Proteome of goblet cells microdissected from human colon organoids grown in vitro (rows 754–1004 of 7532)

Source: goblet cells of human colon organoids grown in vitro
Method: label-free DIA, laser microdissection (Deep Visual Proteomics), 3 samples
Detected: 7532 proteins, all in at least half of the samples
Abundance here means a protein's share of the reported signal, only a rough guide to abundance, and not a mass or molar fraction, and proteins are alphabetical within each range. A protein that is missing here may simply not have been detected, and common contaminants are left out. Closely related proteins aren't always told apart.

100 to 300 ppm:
Gene	Name
ABCF1	ATP-binding cassette sub-family F member 1
ACADM	Medium-chain specific acyl-CoA dehydrogenase, mitochondrial
ACADS	Short-chain specific acyl-CoA dehydrogenase, mitochondrial
ACTN2	Alpha-actinin-2
ADD1	Alpha-adducin
ADD3	Gamma-adducin
AHCYL1	S-adenosylhomocysteine hydrolase-like protein 1
AHSA1	Activator of 90 kDa heat shock protein ATPase homolog 1
ALDH9A1	4-trimethylaminobutyraldehyde dehydrogenase
ANXA5	Annexin A5
ANXA7	Annexin A7
AP1M2	AP-1 complex subunit mu-2
APC2	Adenomatous polyposis coli protein 2
API5	Apoptosis inhibitor 5
APRT	Adenine phosphoribosyltransferase
AQP5	Aquaporin-5
ARF5	ADP-ribosylation factor 5
ARFIP1	Arfaptin-1
ARPC5	Actin-related protein 2/3 complex subunit 5
ASL	Argininosuccinate lyase
ATAD3A	ATPase family AAA domain-containing protein 3A
ATP5ME	ATP synthase F(0) complex subunit e, mitochondrial
ATP6V1B2	V-type proton ATPase subunit B, brain isoform
BANF1	Barrier-to-autointegration factor
BCLAF1	Bcl-2-associated transcription factor 1
BRI3BP	BRI3-binding protein
BUB3	Mitotic checkpoint protein BUB3
BZW1	eIF5-mimic protein 2
CACYBP	Calcyclin-binding protein
CAMK2D	Calcium/calmodulin-dependent protein kinase type II subunit delta
CAPG	Macrophage-capping protein
CAST	Calpastatin
CBX3	Chromobox protein homolog 3
CCAR2	Cell cycle and apoptosis regulator protein 2
CCT6B	T-complex protein 1 subunit zeta-2
CDC37	Hsp90 co-chaperone Cdc37
CDC42BPA	Serine/threonine-protein kinase MRCK alpha
CDV3	Protein CDV3 homolog
CHMP4B	Charged multivesicular body protein 4b
CLINT1	Clathrin interactor 1
CNP	2',3'-cyclic-nucleotide 3'-phosphodiesterase
CORO1C	Coronin-1C
CPT1A	Carnitine O-palmitoyltransferase 1, liver isoform
CSDE1	Cold shock domain-containing protein E1
CST3	Cystatin-C
CYCS	Cytochrome c
DCTN2	Dynactin subunit 2
DDT	D-dopachrome decarboxylase
DDX21	Nucleolar RNA helicase 2
DEK	Protein DEK
DES	Desmin
DNAJB1	DnaJ homolog subfamily B member 1
DNPEP	Aspartyl aminopeptidase
DTYMK	Thymidylate kinase
DYNC1I2	Cytoplasmic dynein 1 intermediate chain 2
DYNLL2	Dynein light chain 2, cytoplasmic
ECHDC1	Ethylmalonyl-CoA decarboxylase
ECI1	Enoyl-CoA delta isomerase 1, mitochondrial
EIF2B1	Translation initiation factor eIF2B subunit alpha
EIF2S2	Eukaryotic translation initiation factor 2 subunit 2
EIF2S3	Eukaryotic translation initiation factor 2 subunit 3
EIF3F	Eukaryotic translation initiation factor 3 subunit F
EIF3G	Eukaryotic translation initiation factor 3 subunit G
EIF3I	Eukaryotic translation initiation factor 3 subunit I
EIF3J	Eukaryotic translation initiation factor 3 subunit J
EIF3K	Eukaryotic translation initiation factor 3 subunit K
EIF3L	Eukaryotic translation initiation factor 3 subunit L
EIF4A2	Eukaryotic initiation factor 4A-II
EIF4E	Eukaryotic translation initiation factor 4E
EIF5	Eukaryotic translation initiation factor 5
EPCAM	Epithelial cell adhesion molecule
EPS8L2	Epidermal growth factor receptor kinase substrate 8-like protein 2
ERLIN2	Erlin-2
ESRP1	Epithelial splicing regulatory protein 1
F10	Coagulation factor X
FAM98B	Protein FAM98B
FARSA	Phenylalanine--tRNA ligase alpha subunit
FARSB	Phenylalanine--tRNA ligase beta subunit
FAU	Ubiquitin-like FUBI-ribosomal protein eS30 fusion protein
FBN1	Fibrillin-1
FCGR1A	High affinity immunoglobulin gamma Fc receptor I
FEN1	Flap endonuclease 1
FKBP1A	Peptidyl-prolyl cis-trans isomerase FKBP1A
FKBP3	Peptidyl-prolyl cis-trans isomerase FKBP3
FKBP4	Peptidyl-prolyl cis-trans isomerase FKBP4
FXR1	RNA-binding protein FXR1
GARS1	Glycine--tRNA ligase
GCN1	Stalled ribosome sensor GCN1
GNAS	Guanine nucleotide-binding protein G(s) subunit alpha isoforms short
GPHN	Gephyrin
GRPEL1	GrpE protein homolog 1, mitochondrial
GSPT1	Eukaryotic peptide chain release factor GTP-binding subunit ERF3A
GSR	Glutathione reductase, mitochondrial
GSS	Glutathione synthetase
GSTO1	Glutathione S-transferase omega-1
H1-3	Histone H1.3
H2AX	Histone H2AX
HDAC1	Histone deacetylase 1
HK2	Hexokinase-2
HMGCL	Hydroxymethylglutaryl-CoA lyase, mitochondrial
HNRNPUL1	Heterogeneous nuclear ribonucleoprotein U-like protein 1
HP1BP3	Heterochromatin protein 1-binding protein 3
HPRT1	Hypoxanthine-guanine phosphoribosyltransferase
HSDL2	Hydroxysteroid dehydrogenase-like protein 2
HSPG2	Basement membrane-specific heparan sulfate proteoglycan core protein
HSPH1	Heat shock protein 105 kDa
IST1	IST1 homolog
JPT2	Jupiter microtubule associated homolog 2
KARS1	Lysine--tRNA ligase
LAMA1	Laminin subunit alpha-1
LANCL1	Glutathione S-transferase LANCL1
LARS1	Leucine--tRNA ligase, cytoplasmic
LETM1	Mitochondrial proton/calcium exchanger protein
LGALS9	Galectin-9
LIN7C	Protein lin-7 homolog C
LMO7	LIM domain only protein 7
LPP	Lipoma-preferred partner
LRBA	Lipopolysaccharide-responsive and beige-like anchor protein
LRRC47	Leucine-rich repeat-containing protein 47
LSM3	U6 snRNA-associated Sm-like protein LSm3
LSM8	U6 snRNA-associated Sm-like protein LSm8
LSR	Lipolysis-stimulated lipoprotein receptor
LUZP1	Leucine zipper protein 1
MAGT1	Dolichyl-diphosphooligosaccharide--protein glycosyltransferase subunit MAGT1
MAT2A	S-adenosylmethionine synthase isoform type-2
MCM6	DNA replication licensing factor MCM6
ME1	NADP-dependent malic enzyme
ME2	NAD-dependent malic enzyme, mitochondrial
MISP	Mitotic interactor and substrate of PLK1
MOGS	Mannosyl-oligosaccharide glucosidase
MRPL12	Large ribosomal subunit protein bL12m
MRPS27	Small ribosomal subunit protein mS27
MRPS34	Small ribosomal subunit protein mS34
MTDH	Protein LYRIC
MVD	Diphosphomevalonate decarboxylase
MYO1B	Unconventional myosin-Ib
MYO1C	Unconventional myosin-Ic
MYOF	Myoferlin
NAA15	N-alpha-acetyltransferase 15, NatA auxiliary subunit
NAP1L1	Nucleosome assembly protein 1-like 1
NDUFA4	Cytochrome c oxidase subunit NDUFA4
NDUFB10	NADH dehydrogenase [ubiquinone] 1 beta subcomplex subunit 10
NDUFS3	NADH dehydrogenase [ubiquinone] iron-sulfur protein 3, mitochondrial
NDUFV1	NADH dehydrogenase [ubiquinone] flavoprotein 1, mitochondrial
NDUFV2	NADH dehydrogenase [ubiquinone] flavoprotein 2, mitochondrial
NFIL3	Nuclear factor interleukin-3-regulated protein
NHERF1	Na(+)/H(+) exchange regulatory cofactor NHE-RF1
NIBAN2	Protein Niban 2
NID1	Nidogen-1
NOLC1	Nucleolar and coiled-body phosphoprotein 1
NOP58	Nucleolar protein 58
NPEPPS	Puromycin-sensitive aminopeptidase
NSF	Vesicle-fusing ATPase
NUCB1	Nucleobindin-1
NUCKS1	Nuclear ubiquitous casein and cyclin-dependent kinase substrate 1
NUDT21	Cleavage and polyadenylation specificity factor subunit 5
NUP93	Nuclear pore complex protein Nup93
OLA1	Obg-like ATPase 1
OSBP	Oxysterol-binding protein 1
OTUB1	Ubiquitin thioesterase OTUB1
PACSIN2	Protein kinase C and casein kinase substrate in neurons protein 2
PAFAH1B1	Platelet-activating factor acetylhydrolase IB subunit beta
PAFAH1B3	Platelet-activating factor acetylhydrolase IB subunit alpha1
PAK2	Serine/threonine-protein kinase PAK 2
PCK1	Phosphoenolpyruvate carboxykinase, cytosolic [GTP]
PCMT1	Protein-L-isoaspartate(D-aspartate) O-methyltransferase
PCNA	Proliferating cell nuclear antigen
PDCD6	Programmed cell death protein 6
PDHB	Pyruvate dehydrogenase E1 component subunit beta, mitochondrial
PDK1	[Pyruvate dehydrogenase (acetyl-transferring)] kinase isozyme 1, mitochondrial
PDXK	Pyridoxal kinase
PFKFB2	6-phosphofructo-2-kinase/fructose-2,6-bisphosphatase 2
PGAM5	Serine/threonine-protein phosphatase PGAM5, mitochondrial
PGM1	Phosphoglucomutase-1
PNPT1	Polyribonucleotide nucleotidyltransferase 1, mitochondrial
POLD1	DNA polymerase delta catalytic subunit
PPA2	Inorganic pyrophosphatase 2, mitochondrial
PPP1CA	Serine/threonine-protein phosphatase PP1-alpha catalytic subunit
PPP2CA	Serine/threonine-protein phosphatase 2A catalytic subunit alpha isoform
PRMT5	Protein arginine N-methyltransferase 5
PRPF19	Pre-mRNA-processing factor 19
PSMA2	Proteasome subunit alpha type-2
PSMB2	Proteasome subunit beta type-2
PSMB7	Proteasome subunit beta type-7
PSMD3	26S proteasome non-ATPase regulatory subunit 3
PSMD4	26S proteasome non-ATPase regulatory subunit 4
PSMD7	26S proteasome non-ATPase regulatory subunit 7
PTK7	Inactive tyrosine-protein kinase 7
PUF60	Poly(U)-binding-splicing factor PUF60
PYGL	Glycogen phosphorylase, liver form
RAB25	Ras-related protein Rab-25
RAB2A	Ras-related protein Rab-2A
RAB5B	Ras-related protein Rab-5B
RABL6	Rab-like protein 6
RBM39	RNA-binding protein 39
RBM8A	RNA-binding protein 8A
RCN1	Reticulocalbin-1
RNPS1	RNA-binding protein with serine-rich domain 1
RPL36AL	Ribosomal protein eL42-like
RPS27L	Ribosomal protein eS27-like
RPS28	Small ribosomal subunit protein eS28
S100P	Protein S100-P
SAR1B	Small COPII coat GTPase SAR1B
SARS2	Serine--tRNA ligase, mitochondrial
SEC22B	Vesicle-trafficking protein SEC22b
SEC23A	Protein transport protein Sec23A
SEC23IP	SEC23-interacting protein
SEC31A	Protein transport protein Sec31A
SEPTIN2	Septin-2
SEPTIN7	Septin-7
SEPTIN9	Septin-9
SF3A1	Splicing factor 3A subunit 1
SF3B3	Splicing factor 3B subunit 3
SLC25A6	ADP/ATP translocase 3
SLC3A2	Amino acid transporter heavy chain SLC3A2
SNRNP200	U5 small nuclear ribonucleoprotein 200 kDa helicase
SNRPA1	U2 small nuclear ribonucleoprotein A'
SNX2	Sorting nexin-2
SOD2	Superoxide dismutase [Mn], mitochondrial
SPCS2	Signal peptidase complex subunit 2
SRP14	Signal recognition particle 14 kDa protein
SSRP1	FACT complex subunit SSRP1
STT3B	Dolichyl-diphosphooligosaccharide--protein glycosyltransferase subunit STT3B
SUGT1	Protein SGT1 homolog
SUPT5H	Transcription elongation factor SPT5
SURF4	Surfeit locus protein 4
TARDBP	TAR DNA-binding protein 43
TARS1	Threonine--tRNA ligase 1, cytoplasmic
TFG	Protein TFG
THEM6	Protein THEM6
TIAL1	Nucleolysin TIAR
TM9SF2	Transmembrane 9 superfamily member 2
TM9SF4	Transmembrane 9 superfamily member 4
TMED5	Transmembrane emp24 domain-containing protein 5
TMEM109	Voltage-gated monoatomic cation channel TMEM109
TMEM97	Sigma intracellular receptor 2
TOMM40	Mitochondrial import receptor subunit TOM40 homolog
TTLL12	Tubulin--tyrosine ligase-like protein 12
TWF1	Twinfilin-1
U2AF2	Splicing factor U2AF 65 kDa subunit
UBE2V2	Ubiquitin-conjugating enzyme E2 variant 2
UGGT1	UDP-glucose:glycoprotein glucosyltransferase 1
USO1	General vesicular transport factor p115
USP14	Ubiquitin carboxyl-terminal hydrolase 14
USP5	Ubiquitin carboxyl-terminal hydrolase 5
VAT1	Synaptic vesicle membrane protein VAT-1 homolog
VILL	Villin-like protein
WDR77	Methylosome protein WDR77
YARS1	Tyrosine--tRNA ligase, cytoplasmic
ZG16	Zymogen granule membrane protein 16
ZYX	Zyxin